## ASL – Argininosuccinate lyase in Equus caballus

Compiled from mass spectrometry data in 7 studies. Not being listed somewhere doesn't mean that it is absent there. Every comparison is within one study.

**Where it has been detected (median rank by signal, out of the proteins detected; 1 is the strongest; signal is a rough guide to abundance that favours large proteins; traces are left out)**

- deep digital flexor tendon; #1200 of 3900 (1 study)
- left atrium; #1100 of 3100 (3 studies, 640 to 1800)
- right atrium; #1300 of 3900 (2 studies, 1000 to 1500)
- left ventricle; #1300 of 3600 (2 studies, 960 to 1600)
- endometrium; #980 of 2000 (1 study)
- superficial digital flexor tendon; #1500 of 4600 (1 study)
- articular cartilage; #1200 of 3000 (1 study)
- common digital extensor tendon; #1400 of 3800 (1 study)
- right ventricle; #1600 of 4600 (1 study)
- myofibroblasts; #2100 of 3200 (1 study)